PP_1971 DUF1285 domain-containing protein, Pseudomonas putida

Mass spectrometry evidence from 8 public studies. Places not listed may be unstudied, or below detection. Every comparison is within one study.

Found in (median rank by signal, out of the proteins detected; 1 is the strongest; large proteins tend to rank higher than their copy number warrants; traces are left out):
- cultured cells [rank 1300 of 2100 (8 studies, middle half 1200 to 1300)]

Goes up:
- Pseudomonas putida KT2440 strain HGL0640 cultured in M9 glucose medium; isoprenol vs no isoprenol: 1.9× (n=3)

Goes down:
- engineered Pseudomonas putida KT2440 strain grown in M9 minimal medium; p-coumarate added to D-alanine and L-malate vs D-alanine and L-malate alone: 4.7× (n=3)